Oryza sativa RCABP89 – Chlorophyll a-b binding protein, chloroplastic

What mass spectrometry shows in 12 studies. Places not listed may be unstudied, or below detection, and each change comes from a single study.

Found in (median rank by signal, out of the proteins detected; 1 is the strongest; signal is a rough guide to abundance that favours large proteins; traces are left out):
- shoot (Oryza sativa with Rhizoctonia solani)  #17 of 4300 (1 study)
- shoot  #20 of 4300 (1 study)
- leaf  #40 of 6200 (7 studies, 7 to 260)
- leaf (Oryza sativa with Magnaporthe oryzae)  #31 of 2300 (1 study)
- leaf (Oryza sativa with Schizotetranychus oryzae)  #61 of 510 (1 study)
- seedling  #620 of 4200 (1 study)
- anther  #400 of 1700 (1 study)

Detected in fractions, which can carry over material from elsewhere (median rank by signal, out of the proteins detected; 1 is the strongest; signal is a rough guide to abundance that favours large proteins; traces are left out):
- shoot, extracellular vesicles (Oryza sativa with Rhizoctonia solani)  #10 of 3300 (1 study)
- shoot, extracellular vesicles  #16 of 3900 (1 study)
- chloroplasts, membranes  #10 of 440 (1 study)
- leaf, plasma membrane  #300 of 2000 (1 study)

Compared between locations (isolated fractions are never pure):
- Oryza sativa | seed vs leaf | 56x lower (n=3)